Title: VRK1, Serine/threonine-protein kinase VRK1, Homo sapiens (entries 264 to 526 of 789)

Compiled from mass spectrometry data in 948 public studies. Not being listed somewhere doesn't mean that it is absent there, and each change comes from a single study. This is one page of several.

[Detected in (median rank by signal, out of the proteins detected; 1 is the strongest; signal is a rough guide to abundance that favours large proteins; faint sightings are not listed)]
pancreatic cancer cells: no. 1800 of 6300 (3 studies, 1700 to 2400)
MAST109 cells: no. 2200 of 8700 (1 study)
Panc-1 cells: no. 1800 of 6200 (6 studies, 910 to 2700)
LNCaP AI cells: no. 1900 of 6700 (1 study)
ES-2 cells: no. 1600 of 4800 (1 study)
JHOC-5 cells: no. 1900 of 6900 (2 studies, 1300 to 2500)
MDA-MB-231 cells: no. 1600 of 4700 (35 studies, middle half 1200 to 2100)
medulloblastoma tumor: no. 2100 of 8300 (1 study)
HPNE cells: no. 1600 of 4900 (1 study)
naive pluripotent stem cells: no. 1500 of 4300 (1 study)
SW48 cells: no. 1400 of 3400 (1 study)
Ishikawa cells: no. 1700 of 5400 (2 studies, 1700 to 1800)
TIG-3 cells: no. 1900 of 6700 (1 study)
NCI-H1568 cells: no. 2000 of 7200 (1 study)
LS180 cells: no. 2500 of 11000 (1 study)
lymphoblastoid cells: no. 1400 of 3600 (2 studies, 1100 to 1700)
A549 cells (Homo sapiens with Human adenovirus C serotype 5): no. 1800 of 5600 (1 study)
MIA PaCa-2 cells: no. 1800 of 5600 (10 studies, middle half 1300 to 2400)
A375 cells: no. 1800 of 6000 (13 studies, middle half 1400 to 2300)
MO3.13 cells: no. 1300 of 3200 (1 study)
HGEK-16 gingival keratinocytes: no. 1300 of 3100 (1 study)
PC-3 and PC-3M cells: no. 1200 of 2600 (1 study)
induced neurons: no. 2000 of 6700 (4 studies, 1700 to 2900)
lung endothelial cells: no. 2200 of 8500 (1 study)
SKOV3-IP1 cells: no. 1900 of 6300 (1 study)
BT-20 cells: no. 1900 of 6000 (2 studies, 1500 to 2300)
H9 embryonic stem cells: no. 1600 of 4600 (1 study)
HUVEC: no. 1900 of 6500 (5 studies, 1600 to 2900)
SK-MEL-239 cells: no. 1700 of 4700 (1 study)
A549-hACE2 cells (Homo sapiens with Severe acute respiratory syndrome coronavirus 2): no. 2000 of 6700 (1 study)
fibroblasts (Homo sapiens with Human betaherpesvirus 5): no. 2000 of 6900 (1 study)
pericytes (Homo sapiens with Human immunodeficiency virus 1 with Severe acute respiratory syndrome coronavirus 2): no. 2000 of 6500 (1 study)
naive T cells: no. 1800 of 5400 (1 study)
low-grade serous ovarian carcinoma cell lines: no. 1800 of 5500 (1 study)
HPAF-II cells: no. 1700 of 4900 (1 study)
pericytes: no. 2000 of 6500 (1 study)
A549-hACE2 cells: no. 2000 of 6700 (1 study)
HepAD38 cells: no. 1600 of 4400 (1 study)
monocytes (Homo sapiens with Zika virus): no. 1300 of 2800 (1 study)
SK-N-BE(2) cells: no. 2000 of 6600 (2 studies, 1400 to 2600)
cardiac organoids: no. 1800 of 5200 (2 studies, 220 to 3400)
N/TERT keratinocytes: no. 1700 of 4700 (1 study)
keratinocytes: no. 1600 of 4300 (3 studies, 1300 to 2700)
memory T cells: no. 1900 of 5500 (1 study)
A549 cells: no. 2000 of 6500 (24 studies, middle half 1600 to 2500)
A431 cells: no. 2300 of 8000 (2 studies, 1900 to 2600)
WM239A cells: no. 2100 of 7200 (1 study)
HCC1937 cells: no. 1600 of 4100 (1 study)
Calu-3 cells (Homo sapiens with Severe acute respiratory syndrome coronavirus 2): no. 2200 of 7400 (4 studies, 1200 to 2700)
A1847 cells: no. 1700 of 4400 (1 study)
iPSC-derived myoblasts: no. 1900 of 5700 (1 study)
HFFF2 cells (Homo sapiens with Human betaherpesvirus 5): no. 2100 of 6800 (1 study)
EBC-1 cells: no. 1800 of 5000 (2 studies, 1600 to 2000)
iPSC-derived cardiomyocyte differentiation culture: no. 1700 of 4400 (1 study)
pericytes (Homo sapiens with Severe acute respiratory syndrome coronavirus 2): no. 2100 of 6500 (1 study)
NCI-H1975 cells: no. 1900 of 5500 (2 studies)
THP-1 macrophages: no. 1900 of 5500 (6 studies, 1500 to 2800)
OMM2.3 cells: no. 1500 of 3300 (1 study)
MCF10A cells: no. 2100 of 6800 (6 studies, 1900 to 2500)
A549 cells (Homo sapiens with Influenza A virus): no. 2200 of 7100 (4 studies, 1300 to 2200)
Ewing sarcoma cells: no. 2200 of 7300 (1 study)
CD8+ T cells: no. 1300 of 2400 (2 studies, 1200 to 1300)
hESC-derived organoids: no. 2200 of 7200 (1 study)
MDA-MB-468 cells: no. 2000 of 6200 (4 studies, 1800 to 2400)
HCT-15 cells: no. 2000 of 5900 (2 studies, 1000 to 2900)
AML cells: no. 2000 of 5800 (4 studies, 400 to 3000)
BeWo b30 cells: no. 1700 of 4000 (1 study)
HGEK-16 gingival keratinocytes (Homo sapiens with Aggregatibacter aphrophilus with Aggregatibacter actinomycetemcomitans): no. 1500 of 3300 (1 study)
skull: no. 1900 of 5100 (1 study)
iPSC-derived neurons: no. 2200 of 6800 (6 studies, 450 to 3900)
OMM2.5 cells: no. 1500 of 3400 (1 study)
PC-3 cells: no. 2100 of 6600 (8 studies, middle half 1400 to 2500)
AC16 cells: no. 2100 of 6500 (2 studies, 1900 to 2300)
proximal tubular epithelial cells: no. 2100 of 6400 (1 study)
U2OS cells: no. 2100 of 6400 (15 studies, middle half 1900 to 2800)
Mast97 cells: no. 2500 of 8700 (1 study)
pleura: no. 2000 of 5500 (1 study)
CuFi-5 cells: no. 1600 of 3700 (1 study)
AMO-1 cells: no. 1700 of 3900 (2 studies, 790 to 2600)
H1688 cells: no. 1200 of 2200 (1 study)
DLD-1 cells: no. 1600 of 3800 (9 studies, middle half 1500 to 2000)
SK-MEL-28 cells: no. 2800 of 11000 (1 study)
OECM-1 cells: no. 2200 of 6700 (1 study)
LS174T cells: no. 1800 of 4700 (2 studies, 1300 to 2400)
T47D cells: no. 1900 of 5200 (6 studies, 1100 to 3300)
regulatory T cells: no. 1500 of 3100 (1 study)
NCI-H2030 cells: no. 2000 of 5600 (2 studies, 1400 to 2700)
HT-1080 cells: no. 1900 of 5000 (5 studies, 1700 to 2400)
BE(2)-C cells: no. 2000 of 5400 (2 studies, 1800 to 2200)
HGEK-16 gingival keratinocytes (Homo sapiens with Aggregatibacter aphrophilus): no. 1600 of 3300 (1 study)
H1299 cells: no. 2300 of 7300 (3 studies, 540 to 3400)
IGROV1 cells: no. 2000 of 5200 (1 study)
AGS cells: no. 2000 of 5300 (3 studies, 750 to 2100)
foreskin fibroblasts: no. 2300 of 7200 (1 study)
trophoblast stem cells: no. 2000 of 5200 (2 studies, 1900 to 2000)
QBI-293 cells: no. 2300 of 7000 (1 study)
HMC3 cells: no. 2500 of 8100 (2 studies, 2100 to 2900)
colon organoids: no. 2100 of 5400 (2 studies, 1900 to 2200)
pancreatic duct-like organoids: no. 2000 of 5200 (2 studies, 1900 to 2100)
tonsil: no. 2000 of 5000 (1 study)
IMR-32 cells: no. 1600 of 3200 (1 study)
Capan-2 cells: no. 1700 of 3700 (2 studies, 1500 to 2000)
hTERT RPE-1 cells: no. 2400 of 7100 (3 studies, 1600 to 3500)
HepG2 cells: no. 2400 of 7200 (15 studies, middle half 2100 to 2600)
GAMG cells: no. 2400 of 7000 (2 studies, 2300 to 2500)
451Lu cells: no. 1800 of 4000 (1 study)
PNT1A cells: no. 2100 of 5300 (1 study)
fibroblasts (Homo sapiens with human cytomegalovirus): no. 2300 of 6600 (1 study)
LNCaP cells: no. 2300 of 6300 (5 studies, 1900 to 2700)
liver endothelial cells: no. 2700 of 8400 (1 study)
MUTZ-3 cells: no. 1900 of 4200 (1 study)
iPSC-derived dopaminergic neurons: no. 2700 of 8800 (1 study)
2-cell embryo: no. 2300 of 6100 (1 study)
pluripotent stem cells: no. 2200 of 5600 (1 study)
NB1 cells: no. 2600 of 8300 (2 studies, 1700 to 3600)
monocytes: no. 1600 of 2900 (4 studies, 1300 to 1900)
MDA-MB-415 cells: no. 1800 of 4000 (1 study)
SK-N-BE(2)-C cells: no. 2000 of 4700 (1 study)
intermediate monocytes: no. 1900 of 4100 (1 study)
HMEC-1 cells: no. 1700 of 3300 (1 study)
A549 cells (Homo sapiens with Severe acute respiratory syndrome coronavirus 2): no. 2000 of 4500 (3 studies, 1400 to 2000)
metastatic pancreatic ductal adenocarcinoma tumor: no. 2400 of 7000 (1 study)
spleen: no. 1700 of 3200 (1 study)
PANC-1 and stellate cell co-culture: no. 1400 of 2200 (1 study)
SaOS-2 cells: no. 2500 of 7000 (1 study)
iPSC-derived astrocytes (Homo sapiens with JC polyomavirus): no. 2600 of 7600 (1 study)
umbilical vein endothelial cells: no. 2300 of 5900 (3 studies, 1200 to 3600)
bone marrow leukemic blasts: no. 1400 of 2200 (1 study)
peripheral blood leukocytes: no. 1900 of 4100 (1 study)
H4 cells: no. 2100 of 5100 (1 study)
frontal lobe: no. 1600 of 3000 (1 study)
endothelial colony forming cells: no. 2700 of 8300 (1 study)
EGI-1 cells: no. 2300 of 5800 (1 study)
BT40 cells: no. 2100 of 4600 (1 study)
kidney organoids: no. 1800 of 3500 (1 study)
melanoma: no. 2600 of 7400 (2 studies, 2100 to 3100)
HGEK-16 gingival keratinocytes (Homo sapiens with Aggregatibacter actinomycetemcomitans): no. 1700 of 3300 (1 study)
HPAC cells: no. 2400 of 6100 (1 study)
enteroids: no. 2400 of 6300 (1 study)
MM.1S cells: no. 2300 of 5600 (8 studies, middle half 1600 to 2800)
A549 cells (Homo sapiens with Influenza B virus): no. 2200 of 5300 (1 study)
iPSC-derived microglia: no. 2500 of 6700 (2 studies, 2000 to 3100)
RPTEC/TERT1 cells: no. 1600 of 2700 (1 study)
lung tumor: no. 2600 of 6800 (2 studies, 1700 to 3400)
pluripotent stem cell-derived neurons: no. 2000 of 4100 (1 study)
conventional CD4+ T cells: no. 1700 of 3000 (1 study)
patient-derived glioblastoma cells: no. 2000 of 4100 (1 study)
K029A cells: no. 2500 of 6600 (1 study)
N/TERT-1 keratinocytes: no. 2600 of 6900 (1 study)
ACH-3P cells: no. 1600 of 2600 (1 study)
chronic lymphocytic leukemia cells: no. 1900 of 3600 (2 studies, 1800 to 2000)
cardiac endothelial cells: no. 2900 of 8400 (1 study)
Flp-In T-REx 293 cells: no. 2900 of 8300 (1 study)
SF188 cells: no. 1700 of 2800 (1 study)
fibroblasts: no. 2700 of 7300 (3 studies, 1300 to 3000)
SUIT-2 cells: no. 1500 of 2100 (1 study)
teratoma: no. 1900 of 3400 (1 study)
Huh-7 Lunet cells: no. 1700 of 2700 (1 study)
dermal microvascular endothelial cells: no. 2600 of 6700 (2 studies, 980 to 4300)
VCaP cells: no. 2500 of 6300 (2 studies, 2000 to 3100)
urothelial cells (Homo sapiens with BK polyomavirus): no. 2800 of 7500 (1 study)
A549-ACE2 cells: no. 2400 of 5700 (3 studies, 1000 to 2900)
luminal progenitor cells: no. 2500 of 5800 (1 study)
pancreatic tumor: no. 3000 of 8200 (2 studies, 2800 to 3100)
limbal epithelial stem cells: no. 2100 of 4100 (1 study)
2102Ep cells: no. 1800 of 3200 (1 study)
medulloblastoma: no. 2900 of 7700 (2 studies, 2100 to 3600)
A549-ACE2 cells (Homo sapiens with Severe acute respiratory syndrome coronavirus 2): no. 2500 of 5700 (3 studies, 1000 to 2700)
SK-OV-3 cells: no. 2300 of 4800 (3 studies, 1900 to 2800)
astrocytes (Homo sapiens with Human immunodeficiency virus 1 with Severe acute respiratory syndrome coronavirus 2): no. 2500 of 5600 (1 study)
urothelial cells: no. 2900 of 7500 (1 study)
SU-DIPGXIII cells: no. 1700 of 2600 (1 study)
CaOV3 cells: no. 2400 of 5000 (1 study)
ChiPS4 cells: no. 2100 of 3900 (1 study)
RPE1 cells: no. 2100 of 3800 (4 studies, 840 to 3200)
SK-HEP-1 cells: no. 2000 of 3600 (1 study)
AsPC-1 cells: no. 2800 of 6700 (1 study)
SK-BR-3 cells: no. 2300 of 4400 (2 studies, 1900 to 2600)
A431/CCKBR cells: no. 2000 of 3500 (1 study)
SW1990 cells: no. 2800 of 7000 (1 study)
mesenchymal stem cells: no. 3000 of 7500 (1 study)
ARPE-19 cells: no. 2800 of 6600 (2 studies)
prostate cancer organoids: no. 2900 of 7100 (1 study)
A375R cells: no. 2600 of 5600 (1 study)
fibroblasts (Homo sapiens with Murine respirovirus): no. 2900 of 7300 (1 study)
TT cells: no. 3100 of 8100 (1 study)
Panc 10.05 cells: no. 2600 of 5500 (1 study)
retinal pigment epithelium: no. 2900 of 7100 (1 study)
glioblastoma stem cells: no. 2000 of 3400 (1 study)
H1792 cells: no. 1900 of 2900 (1 study)
CD3+ T cells: no. 2000 of 3100 (1 study)
ECRF24 cells: no. 2000 of 3300 (1 study)
neuroblastoma cells: no. 2200 of 3800 (1 study)
cortical organoids: no. 2500 of 4800 (3 studies, 1800 to 2700)
sputum: no. 1800 of 2600 (1 study)
OE33 cells: no. 2400 of 4600 (2 studies, 2400 to 2500)
WPMY-1 cells: no. 2000 of 3100 (1 study)
placenta barrier model: no. 3000 of 7000 (1 study)
microglia: no. 3100 of 7200 (1 study)
HFFF-TERT fibroblasts (Homo sapiens with Human betaherpesvirus 5): no. 3000 of 7000 (2 studies, 2800 to 3300)
neuroepithelial stem cells: no. 2100 of 3200 (1 study)
HFFF-TERT fibroblasts (Homo sapiens with Vaccinia virus): no. 3000 of 6900 (2 studies, 2600 to 3500)
astrocytes (Homo sapiens with Severe acute respiratory syndrome coronavirus 2): no. 2700 of 5600 (1 study)
colorectal tumor: no. 3300 of 8000 (2 studies, 3200 to 3400)
lung adenocarcinoma cells: no. 3100 of 7100 (2 studies, 1600 to 4600)
blood outgrowth endothelial cells: no. 3400 of 8300 (1 study)
VL-17A cells: no. 2900 of 6100 (1 study)
LM3 cells: no. 2700 of 5300 (1 study)
SCC61 cells: no. 2200 of 3300 (1 study)
JSQ-3 cells: no. 2100 of 3300 (1 study)
H1975 cells: no. 2100 of 3000 (1 study)
92-1 cells: no. 2000 of 2900 (1 study)
HFFF-TERT fibroblasts (Homo sapiens with human cytomegalovirus): no. 2900 of 5800 (1 study)
HFFF-TERT fibroblasts: no. 3100 of 6900 (2 studies, 2700 to 3600)
HCCLM3 cells: no. 2900 of 5800 (1 study)
bladder cancer cell lines: no. 2600 of 4900 (1 study)
Caki-2 cells: no. 2200 of 3300 (1 study)
A549-ACE2 cells (Homo sapiens with Severe acute respiratory syndrome-related coronavirus): no. 2900 of 5700 (1 study)
BT-474 cells: no. 3000 of 6100 (3 studies, 1800 to 3100)
stem cell-derived cardiomyocyte aggregates: no. 2400 of 4000 (1 study)
iPSC-derived macrophages: no. 3300 of 7200 (2 studies, 2400 to 4200)
skin: no. 2500 of 4000 (2 studies, 1800 to 3100)
ACHN cells: no. 2300 of 3400 (1 study)
KURAMOCHI cells: no. 2800 of 5100 (1 study)
SiHa cells (Homo sapiens with Human papillomavirus type 16): no. 2500 of 3900 (1 study)
brain microvascular endothelial cells: no. 2800 of 5100 (4 studies, 2300 to 3600)
kidney tubular epithelial cells: no. 3800 of 9200 (1 study)
BJ-5ta cells: no. 3200 of 6400 (1 study)
iPSC-derived astrocytes: no. 3300 of 6800 (3 studies, 1700 to 4400)
dermal lymphatic endothelial cells: no. 2700 of 4600 (1 study)
astrocytes: no. 3000 of 5600 (1 study)
Caki-1 cells: no. 2300 of 3400 (1 study)
low-grade serous ovarian cancer cells: no. 2300 of 3400 (1 study)
Hs 578T cells: no. 3000 of 5600 (2 studies, 2300 to 3800)
skin fibroblasts: no. 3500 of 7300 (2 studies, 2400 to 4500)
breast tumor: no. 3300 of 6700 (1 study)
iPSC-derived endothelial cells: no. 3400 of 6700 (1 study)
OVSAHO cells: no. 2900 of 5000 (1 study)
LGG275 astrocytoma cells: no. 3000 of 5300 (1 study)
HFF-1 cells: no. 3500 of 7200 (2 studies, 3300 to 3700)
synovial membrane: no. 3400 of 7000 (1 study)
nasal epithelium ALI culture: no. 2700 of 4300 (1 study)
liver sinusoidal endothelial cells: no. 3500 of 6800 (1 study)
breast: no. 3400 of 6600 (2 studies, 2500 to 4300)
renal proximal tubular epithelial cells (Homo sapiens with BK polyomavirus): no. 3600 of 7500 (1 study)
mammary xenograft tumor (Homo sapiens with Mus musculus): no. 3800 of 8100 (1 study)
nasal epithelium ALI culture (Homo sapiens with Severe acute respiratory syndrome coronavirus 2): no. 2800 of 4300 (1 study)
MFM223 and MDA-MB-231 cells: no. 3500 of 6900 (1 study)
mesangial cells: no. 3500 of 6800 (1 study)
RCC4 cells: no. 3400 of 6300 (1 study)
oral squamous cell carcinoma: no. 2900 of 4600 (1 study)
lung: no. 3700 of 7300 (4 studies, 2500 to 3800)
aortic smooth muscle cells: no. 3100 of 5300 (1 study)
HFF-1 cells (Homo sapiens with Human betaherpesvirus 5): no. 3100 of 5100 (1 study)
HFFF2 cells: no. 3600 of 6700 (1 study)
ovarian tumor: no. 3800 of 7300 (3 studies, 3300 to 4600)
cancer-associated fibroblasts: no. 3700 of 6700 (2 studies, 2700 to 4600)
germinal vesicle oocytes: no. 3500 of 6000 (1 study)
renal proximal tubular epithelial cells: no. 3900 of 7500 (1 study)
U251 cells: no. 3700 of 6600 (2 studies, 3400 to 4000)
liver metastasis: no. 3800 of 7000 (1 study)
lentoid bodies: no. 4300 of 8700 (1 study)
ERα-CALUX cells: no. 3200 of 4700 (1 study)